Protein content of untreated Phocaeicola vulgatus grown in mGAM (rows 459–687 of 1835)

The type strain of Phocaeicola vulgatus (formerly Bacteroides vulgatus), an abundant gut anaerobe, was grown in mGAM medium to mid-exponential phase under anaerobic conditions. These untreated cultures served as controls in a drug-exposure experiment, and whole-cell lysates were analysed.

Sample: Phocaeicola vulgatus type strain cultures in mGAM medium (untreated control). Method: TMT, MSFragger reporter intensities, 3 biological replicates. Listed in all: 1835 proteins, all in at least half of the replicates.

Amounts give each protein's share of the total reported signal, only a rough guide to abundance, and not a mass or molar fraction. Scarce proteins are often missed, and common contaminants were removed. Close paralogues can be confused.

| rank | gene | protein id | description | share (%) |
| --- | --- | --- | --- | --- |
| 459 | BVU_0978 | A6KZ09 | 2-oxoglutarate synthase subunit KorB | 0.04 |
| 460 | BVU_0085 | A6KWK1 | Glycoside hydrolase family 20, candidate beta-N-acetylhexosaminidase | 0.04 |
| 461 | BVU_3580 | A6L679 | Transcriptional regulator | 0.04 |
| 462 | BVU_3880 | A6L719 | Aspartate ammonia-lyase | 0.039 |
| 463 | argC | A6KXY5 | N-acetyl-gamma-glutamyl-phosphate reductase | 0.039 |
| 464 | BVU_3012 | A6L4N6 | Putative ATPase involved in DNA repair | 0.039 |
| 465 | argF' | A6KXU7 | N-succinylornithine carbamoyltransferase | 0.038 |
| 466 | glaB1 | A6KWM0 | Alpha-1,3-galactosidase B | 0.038 |
| 467 | BVU_2378 | A6L2X3 | Putative bacterioferritin co-migratory protein | 0.038 |
| 468 | BVU_1645 | A6L0W2 | YicC family protein | 0.038 |
| 469 | araA | A6L2R5 | L-arabinose isomerase | 0.037 |
| 470 | BVU_1819 | A6L1D1 | Aminoglycoside phosphotransferase domain-containing protein | 0.037 |
| 471 | BVU_1597 | A6L0S0 | Lipoprotein | 0.037 |
| 472 | BVU_2073 | A6L224 | Xaa-Pro aminopeptidase | 0.037 |
| 473 | BVU_1652 | A6L0W9 | Zinc metalloprotease | 0.037 |
| 474 | BVU_1334 | A6L009 | Putative TonB-dependent receptor | 0.037 |
| 475 | BVU_0770 | A6KYG0 | O-acetylhomoserine (Thiol)-lyase | 0.037 |
| 476 | BVU_3336 | A6L5J8 | peptidoglycan glycosyltransferase | 0.036 |
| 477 | BVU_0446 | A6KXJ7 | Putative RNA-binding protein rbpA | 0.036 |
| 478 | menB | A6L312 | 1,4-dihydroxy-2-naphthoyl-CoA synthase | 0.036 |
| 479 | BVU_3356 | A6L5L8 | Pseudouridine synthase | 0.036 |
| 480 | BVU_3947 | A6L786 | Mannose-1-phosphate guanylyltransferase | 0.036 |
| 481 | BVU_1681 | A6L0Z8 | Hypoxanthine phosphoribosyltransferase | 0.036 |
| 482 | BVU_3042 | A6L4R5 | DNA-directed RNA polymerase subunit omega | 0.036 |
| 483 | BVU_3045 | A6L4R8 | LysM-repeat domain-containing protein | 0.035 |
| 484 | apt | A6KZN9 | Adenine phosphoribosyltransferase | 0.035 |
| 485 | BVU_0618 | A6KY12 | SusD/RagB family nutrient-binding outer membrane lipoprotein | 0.035 |
| 486 | BVU_2519 | A6L3B2 | NigD-like protein | 0.035 |
| 487 | BVU_2259 | A6L2K4 | Glycosyltransferase family 2, candidate beta-glycosyltransferase | 0.035 |
| 488 | BVU_2071 | A6L222 | Single-stranded-DNA-specific exonuclease RecJ | 0.035 |
| 489 | BVU_1606 | A6L0S8 | Bifunctional fucokinase/L-fucose-1-P-guanylyltransferase | 0.035 |
| 490 | BVU_0048 | A6KWB8 | Putative exopolyphosphatase-related protein | 0.034 |
| 491 | lepA | A6L744 | Elongation factor 4 | 0.034 |
| 492 | BVU_1357 | A6L032 | ABC transporter permease | 0.034 |
| 493 | ispE | A6L5X6 | 4-diphosphocytidyl-2-C-methyl-D-erythritol kinase | 0.034 |
| 494 | thiE | A6L645 | Thiamine-phosphate synthase | 0.034 |
| 495 | BVU_4139 | A6L7S7 | Glycoside hydrolase family 2 | 0.034 |
| 496 | BVU_0083 | A6KWJ9 | UvrABC system protein A | 0.034 |
| 497 | BVU_2439 | A6L333 | tryptophan synthase | 0.034 |
| 498 | argH | A6KYN9 | Argininosuccinate lyase | 0.034 |
| 499 | BVU_1215 | A6KZP1 | Flotillin-like protein | 0.034 |
| 500 | atpH | A6L4M3 | ATP synthase subunit delta | 0.033 |
| 501 | BVU_3724 | A6L6M1 | Peptidase S51 | 0.033 |
| 502 | BVU_2009 | A6L1W2 | Putative thiol-disulfide oxidoreductase | 0.033 |
| 503 | BVU_0469 | A6KXL5 | Putative peptidase | 0.033 |
| 504 | BVU_4136 | A6L7S4 | Glycoside hydrolase family 20, candidate beta-N-acetylhexosaminidase | 0.033 |
| 505 | BVU_3805 | A6L6V2 | Dipeptidase | 0.033 |
| 506 | rnfB | A6L729 | Ion-translocating oxidoreductase complex subunit B | 0.033 |
| 507 | BVU_0307 | A6KX63 | Putative ABC transporter ATP-binding protein | 0.033 |
| 508 | BVU_0414 | A6KXG5 | Major outer membrane protein OmpA | 0.033 |
| 509 | xpt | A6L3C5 | Xanthine phosphoribosyltransferase | 0.033 |
| 510 | BVU_1911 | A6L1M1 | GTP pyrophosphokinase | 0.033 |
| 511 | BVU_0242 | A6KX00 | Outer membrane protein oprM | 0.032 |
| 512 | BVU_1673 | A6L0Z0 | Multidrug efflux protein | 0.032 |
| 513 | xylA | A6L792 | Xylose isomerase | 0.032 |
| 514 | BVU_2316 | A6L2R1 | DUF4468 domain-containing protein | 0.032 |
| 515 | nuoB | A6L170 | NADH-quinone oxidoreductase subunit B | 0.032 |
| 516 | BVU_2983 | A6L4K7 | Putative arylsulfatase | 0.032 |
| 517 | BVU_0894 | A6KYS5 | adenosylhomocysteine nucleosidase | 0.032 |
| 518 | BVU_1257 | A6KZT3 | Dihydrodipicolinate reductase | 0.032 |
| 519 | BVU_0208 | A6KWX2 | DNA topoisomerase (ATP-hydrolyzing) | 0.031 |
| 520 | BVU_0672 | A6KY64 | DUF3696 domain-containing protein | 0.031 |
| 521 | BVU_3869 | A6L708 | Putative dihydroorotate dehydrogenase | 0.031 |
| 522 | BVU_4140 | A6L7S8 | Sialate O-acetylesterase | 0.031 |
| 523 | ftsY | A6L5E6 | Signal recognition particle receptor FtsY | 0.031 |
| 524 | BVU_3105 | A6L4X5 | Oxygen-sensitive ribonucleoside-triphosphate reductase | 0.031 |
| 525 | BVU_1413 | A6L087 | Putative RNA-binding protein | 0.031 |
| 526 | BVU_1933 | A6L1P2 | DUF1573 domain-containing protein | 0.031 |
| 527 | BVU_1196 | A6KZM2 | Glycoside hydrolase family 20 | 0.031 |
| 528 | BVU_1034 | A6KZ63 | Uncharacterized protein | 0.031 |
| 529 | BVU_2763 | A6L3Z9 | Peptide-N-glycosidase F N-terminal domain-containing protein | 0.031 |
| 530 | cutC | A6L736 | PF03932 family protein CutC | 0.03 |
| 531 | BVU_0828 | A6KYL3 | Putative aminopeptidase | 0.03 |
| 532 | lpxD | A6KWL3 | UDP-3-O-acylglucosamine N-acyltransferase | 0.03 |
| 533 | BVU_0200 | A6KWW4 | Putative alcohol dehydrogenase | 0.03 |
| 534 | BVU_0859 | A6KYP0 | SRPBCC family protein | 0.03 |
| 535 | BVU_1843 | A6L1F4 | Putative outer membrane protein, probably involved in nutrient binding | 0.03 |
| 536 | BVU_3999 | A6L7D8 | Putative phosphoribosylpyrophosphate amidotransferase | 0.03 |
| 537 | BVU_2327 | A6L2S2 | Aldose 1-epimerase | 0.03 |
| 538 | BVU_3546 | A6L650 | Thiamine biosynthesis protein ThiH | 0.03 |
| 539 | BVU_2069 | A6L220 | Glycoside hydrolase family 84 | 0.03 |
| 540 | BVU_1432 | A6L0A6 | DUF4369 domain-containing protein | 0.03 |
| 541 | BVU_2728 | A6L3W4 | TonB-dependent outer membrane receptor | 0.03 |
| 542 | BVU_2627 | A6L3L6 | Putative peptidyl-dipeptidase | 0.029 |
| 543 | BVU_1944 | A6L1Q2 | Biopolymer transporter ExbD | 0.029 |
| 544 | BVU_0102 | A6KWL8 | Glycoside hydrolase family 29, candidate alpha-L-fucosidase | 0.029 |
| 545 | BVU_0867 | A6KYP8 | Putative outer membrane protein | 0.029 |
| 546 | uxaC | A6L4U4 | Uronate isomerase | 0.029 |
| 547 | BVU_2937 | A6L4G2 | Lactoylglutathione lyase | 0.029 |
| 548 | BVU_2285 | A6L2N0 | Uncharacterized protein | 0.029 |
| 549 | BVU_3098 | A6L4W8 | Ribonucleoside-diphosphate reductase | 0.029 |
| 550 | BVU_3538 | A6L642 | DNA helicase | 0.029 |
| 551 | BVU_4001 | A6L7E0 | Glutamine synthetase | 0.028 |
| 552 | BVU_0402 | A6KXF6 | Cysteine synthase | 0.028 |
| 553 | BVU_0004 | A6KWC8 | Putative exported protein | 0.028 |
| 554 | rbfA | A6KYQ5 | Ribosome-binding factor A | 0.028 |
| 555 | leuA | A6L1V7 | 2-isopropylmalate synthase | 0.028 |
| 556 | BVU_1423 | A6L097 | Putative Na+-dependent phosphate transporter | 0.028 |
| 557 | cmk | A6L1P6 | Cytidylate kinase | 0.028 |
| 558 | BVU_1674 | A6L0Z1 | Multidrug resistance protein, AcrB/AcrD family | 0.028 |
| 559 | BVU_2624 | A6L3L3 | Carboxy-terminal processing protease | 0.028 |
| 560 | BVU_0590 | A6KXY4 | Acetylornithine aminotransferase | 0.028 |
| 561 | BVU_0315 | A6KX71 | Putative two-component system sensor histidine kinase | 0.028 |
| 562 | uxaB | A6L4U5 | Altronate oxidoreductase | 0.028 |
| 563 | BVU_3741 | A6L6N8 | ATP-binding protein | 0.028 |
| 564 | BVU_2538 | A6L3D1 | LemA family protein | 0.027 |
| 565 | BVU_2047 | A6L1Z8 | NAD-utilizing dehydrogenase | 0.027 |
| 566 | BVU_1493 | A6L0G6 | Alkaline phosphatase III | 0.027 |
| 567 | BVU_2486 | A6L379 | Putative short-chain dehydrogenase | 0.027 |
| 568 | BVU_4116 | A6L7Q4 | Putative xylose repressor | 0.027 |
| 569 | BVU_1359 | A6L034 | SUF system FeS cluster assembly SufBD N-terminal domain-containing protein | 0.027 |
| 570 | mnmG | A6KZP0 | tRNA uridine 5-carboxymethylaminomethyl modification enzyme MnmG | 0.027 |
| 571 | BVU_0598 | A6KXZ2 | Rhamnulose-1-phosphate aldolase | 0.027 |
| 572 | glsB | A6L081 | Glycine N(alpha)-acyltransferase | 0.027 |
| 573 | BVU_3874 | A6L713 | Dipeptidase | 0.027 |
| 574 | BVU_2057 | A6L208 | Outer membrane vitamin B12 receptor protein | 0.027 |
| 575 | BVU_2555 | A6L3E8 | Acetolactate synthase | 0.027 |
| 576 | luxS | A6KYS6 | S-ribosylhomocysteine lyase | 0.027 |
| 577 | BVU_3278 | A6L5E3 | Competence-damage inducible protein | 0.026 |
| 578 | BVU_2052 | A6L203 | Threonine synthase | 0.026 |
| 579 | murA | A6L0W5 | UDP-N-acetylglucosamine 1-carboxyvinyltransferase | 0.026 |
| 580 | BVU_3326 | A6L5I8 | Putative phosphatidylinositol-4-phosphate 5-kinase | 0.026 |
| 581 | BVU_2340 | A6L2T5 | DUF4890 domain-containing protein | 0.026 |
| 582 | asnA | A6L7T4 | Aspartate--ammonia ligase | 0.026 |
| 583 | polA | A6KZN3 | DNA polymerase I | 0.026 |
| 584 | BVU_0810 | A6KYK0 | DUF3467 domain-containing protein | 0.026 |
| 585 | dxr | A6L0W8 | 1-deoxy-D-xylulose 5-phosphate reductoisomerase | 0.026 |
| 586 | BVU_1975 | A6L1T3 | Pyruvate carboxylase subunit B | 0.026 |
| 587 | BVU_2489 | A6L382 | Biotin carboxyl carrier protein | 0.026 |
| 588 | BVU_3292 | A6L5F7 | BatE, TRP domain containing protein | 0.025 |
| 589 | BVU_2062 | A6L213 | Aminotransferase | 0.025 |
| 590 | BVU_1689 | A6L106 | Outer membrane protein beta-barrel domain-containing protein | 0.025 |
| 591 | BVU_2243 | A6L2I9 | Amidinotransferase | 0.025 |
| 592 | BVU_3844 | A6L6Y6 | Glycoside hydrolase family 2, candidate beta-glycosidase | 0.025 |
| 593 | BVU_2775 | A6L411 | Glycosyltransferase family 4 | 0.025 |
| 594 | nadE | A6L2W0 | Glutamine-dependent NAD(+) synthetase | 0.025 |
| 595 | thiL | A6L0S3 | Thiamine-monophosphate kinase | 0.025 |
| 596 | BVU_0274 | A6KX30 | Cytidylate kinase-like family protein | 0.025 |
| 597 | hisA | A6L6Z1 | 1-(5-phosphoribosyl)-5-[(5-phosphoribosylamino)methylideneamino] imidazole-4-carboxamide isomerase | 0.025 |
| 598 | BVU_3057 | A6L4T0 | Peptidase | 0.025 |
| 599 | BVU_1237 | A6KZR3 | Carboxy-terminal processing protease | 0.025 |
| 600 | BVU_1476 | A6L0E9 | 3-deoxy-D-manno-octulosonic acid transferase | 0.025 |
| 601 | BVU_1072 | A6KZ99 | ABC transporter ATP-binding protein | 0.025 |
| 602 | murG | A6L071 | UDP-N-acetylglucosamine--N-acetylmuramyl-(pentapeptide) pyrophosphoryl-undecaprenol N-acetylglucosamine transferase | 0.024 |
| 603 | BVU_0008 | A6KWD2 | Putative Fe-S oxidoreductase | 0.024 |
| 604 | BVU_2721 | A6L3V7 | Riboflavin synthase alpha chain | 0.024 |
| 605 | BVU_1478 | A6L0F1 | DUF4988 domain-containing protein | 0.024 |
| 606 | BVU_0199 | A6KWW3 | GntR family transcriptional regulator | 0.024 |
| 607 | BVU_0825 | A6KYL0 | Sigma-54 modulation protein | 0.024 |
| 608 | BVU_0360 | A6KXB5 | Transcriptional regulator of sugar metabolism | 0.024 |
| 609 | BVU_3875 | A6L714 | Aminopeptidase | 0.024 |
| 610 | BVU_1602 | A6L0S4 | Purine nucleoside phosphorylase | 0.024 |
| 611 | BVU_0977 | A6KZ08 | Uracil phosphoribosyltransferase | 0.024 |
| 612 | hisI | A6L6Z3 | Histidine biosynthesis bifunctional protein HisIE | 0.024 |
| 613 | BVU_1886 | A6L1J7 | Thioredoxin | 0.024 |
| 614 | BVU_3870 | A6L709 | Putative long-chain-fatty-acid--CoA ligase | 0.023 |
| 615 | BVU_4194 | A6L7Y1 | Mce/MlaD domain-containing protein | 0.023 |
| 616 | BVU_2600 | A6L3J1 | 4-hydroxythreonine-4-phosphate dehydrogenase | 0.023 |
| 617 | BVU_3910 | A6L749 | Glycerate dehydrogenase | 0.023 |
| 618 | mutL | A6KXH3 | DNA mismatch repair protein MutL | 0.023 |
| 619 | BVU_0992 | A6KZ21 | Peptidyl-dipeptidase | 0.023 |
| 620 | BVU_3223 | A6L588 | Beta-ureidopropionase | 0.023 |
| 621 | BVU_2284 | A6L2M9 | Acyltransferase family protein | 0.023 |
| 622 | murD | A6L073 | UDP-N-acetylmuramoylalanine--D-glutamate ligase | 0.023 |
| 623 | BVU_1657 | A6L0X4 | Lipoprotein | 0.023 |
| 624 | BVU_1464 | A6L0D7 | Lipoyl-binding domain-containing protein | 0.023 |
| 625 | BVU_3191 | A6L558 | BACON domain-containing protein | 0.023 |
| 626 | BVU_0398 | A6KXF2 | ATP-dependent RNA helicase DeaD | 0.023 |
| 627 | BVU_1103 | A6KZD0 | DUF2723 domain-containing protein | 0.023 |
| 628 | BVU_0695 | A6KY87 | Galactowaldenase | 0.023 |
| 629 | BVU_1099 | A6KZC6 | DUF4988 domain-containing protein | 0.022 |
| 630 | BVU_1765 | A6L177 | Alanine racemase | 0.022 |
| 631 | nusG | A6KYK8 | Transcription termination/antitermination protein NusG | 0.022 |
| 632 | BVU_1939 | A6L1P8 | Putative isoprenoid biosynthesis related protein | 0.022 |
| 633 | BVU_3081 | A6L4V1 | Precorrin-4 C11-methyltransferase | 0.022 |
| 634 | BVU_2209 | A6L2F6 | Glycoside hydrolase family 20, candidate beta-N-acetylhexosaminidase | 0.022 |
| 635 | BVU_3216 | A6L581 | Outer membrane protein beta-barrel domain-containing protein | 0.022 |
| 636 | BVU_1234 | A6KZR0 | N-acetyltransferase | 0.022 |
| 637 | BVU_3784 | A6L6T1 | Outer membrane protein oprM | 0.022 |
| 638 | BVU_3046 | A6L4R9 | Excinuclease ABC subunit A | 0.022 |
| 639 | BVU_3562 | A6L666 | V-type ATP synthase subunit I | 0.022 |
| 640 | kduI | A6L1A7 | 4-deoxy-L-threo-5-hexosulose-uronate ketol-isomerase | 0.022 |
| 641 | BVU_3289 | A6L5F4 | Aerotolerance-related membrane protein | 0.022 |
| 642 | BVU_0866 | A6KYP7 | Isoprenyl transferase | 0.021 |
| 643 | BVU_1604 | A6L0S6 | Protease IV | 0.021 |
| 644 | BVU_3286 | A6L5F1 | DUF58 domain-containing protein | 0.021 |
| 645 | BVU_1235 | A6KZR1 | DNA topoisomerase (ATP-hydrolyzing) | 0.021 |
| 646 | cysD | A6KXG8 | Sulfate adenylyltransferase subunit 2 | 0.021 |
| 647 | BVU_3560 | A6L664 | Glycosyltransferase family 3, candidate alpha-glycosyltransferase | 0.021 |
| 648 | rsmH | A6L078 | Ribosomal RNA small subunit methyltransferase H | 0.021 |
| 649 | BVU_2628 | A6L3L7 | Transcriptional regulator | 0.021 |
| 650 | BVU_0473 | A6KXL9 | Putative ThiJ family intracellular protease | 0.021 |
| 651 | BVU_1073 | A6KZA0 | Glycosyltransferase family 4 | 0.021 |
| 652 | BVU_2792 | A6L424 | L-asparaginase II | 0.021 |
| 653 | BVU_2433 | A6L328 | Glycoside hydrolase family 29, candidate alpha-L-fucosidase | 0.021 |
| 654 | BVU_1818 | A6L1D0 | Dipeptidyl peptidase IV | 0.021 |
| 655 | BVU_2774 | A6L410 | 4-alpha-glucanotransferase | 0.021 |
| 656 | mutS2 | A6L344 | Endonuclease MutS2 | 0.021 |
| 657 | BVU_0415 | A6KXG6 | Sulfotransferase | 0.021 |
| 658 | panC | A6L4C3 | Pantothenate synthetase | 0.021 |
| 659 | BVU_0266 | A6KX22 | Iron-sulfur cluster carrier protein | 0.021 |
| 660 | BVU_3537 | A6L641 | Carboxynorspermidine/carboxyspermidine decarboxylase | 0.021 |
| 661 | BVU_0196 | A6KWW0 | Putative outer membrane efflux protein | 0.021 |
| 662 | BVU_3243 | A6L5A8 | DUF1015 domain-containing protein | 0.021 |
| 663 | BVU_2063 | A6L214 | prephenate dehydratase | 0.02 |
| 664 | BVU_0206 | A6KWX0 | Peptidyl-prolyl cis-trans isomerase | 0.02 |
| 665 | trpD | A6L7M8 | Anthranilate phosphoribosyltransferase | 0.02 |
| 666 | BVU_4103 | A6L7P1 | Ribonuclease G | 0.02 |
| 667 | BVU_1854 | A6L1G5 | Putative outer membrane protein, probably involved in nutrient binding | 0.02 |
| 668 | BVU_1865 | A6L1H6 | Aminopeptidase | 0.02 |
| 669 | BVU_3992 | A6L7D1 | Type II restriction enzyme HpaII | 0.02 |
| 670 | BVU_0247 | A6KX05 | Putative carbohydrate metabolism domain-containing protein | 0.02 |
| 671 | coaBC | A6L4B7 | Coenzyme A biosynthesis bifunctional protein CoaBC | 0.02 |
| 672 | carA | A6L7D7 | Carbamoyl-phosphate synthase small chain | 0.02 |
| 673 | BVU_0640 | A6KY34 | Alpha-galactosidase | 0.02 |
| 674 | atpF | A6L4M2 | ATP synthase subunit b | 0.02 |
| 675 | BVU_1704 | A6L116 | 6-phosphogluconolactonase | 0.02 |
| 676 | BVU_2904 | A6L4C9 | Putative RNA-binding protein | 0.02 |
| 677 | atpG | A6L4M5 | ATP synthase gamma chain | 0.02 |
| 678 | BVU_0616 | A6KY10 | DUF1735 domain-containing protein | 0.019 |
| 679 | BVU_3410 | A6L5S2 | type I site-specific deoxyribonuclease | 0.019 |
| 680 | BVU_0850 | A6KYN3 | DUF4374 domain-containing protein | 0.019 |
| 681 | BVU_3019 | A6L4P3 | glycine dehydrogenase (aminomethyl-transferring) | 0.019 |
| 682 | BVU_1258 | A6KZT4 | signal peptidase I | 0.019 |
| 683 | BVU_2162 | A6L2A9 | Glycoside hydrolase family 2, candidate beta-glycosidase | 0.019 |
| 684 | BVU_4108 | A6L7P6 | Glycerol-3-phosphate dehydrogenase | 0.019 |
| 685 | ybeY | A6KZP3 | Endoribonuclease YbeY | 0.019 |
| 686 | BVU_1484 | A6L0F7 | Putative long-chain-fatty-acid--CoA ligase | 0.019 |
| 687 | BVU_1251 | A6KZS7 | Putative lactaldehyde reductase | 0.019 |